Pseudomonas aeruginosa Guanidinobutyrase (gbuA)

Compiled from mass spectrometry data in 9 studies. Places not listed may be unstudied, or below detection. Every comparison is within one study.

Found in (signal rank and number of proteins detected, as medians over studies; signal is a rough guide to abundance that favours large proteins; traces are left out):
cultured cells  rank 1500 of 3500 (8 studies, middle half 1200 to 1800)
cultured cells (Pseudomonas aeruginosa with Pseudomonas phage phiKZ)  rank 1600 of 3300 (1 study)
cultured cells (Pseudomonas aeruginosa with Pseudomonas phage WCHPA-P1)  rank 2100 of 3400 (1 study)

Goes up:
Pseudomonas aeruginosa clinical isolate LESB58 grown in cation-adjusted Mueller-Hinton broth; hydrogen peroxide (2 h) vs untreated 2 h control: 2.2x (n=4)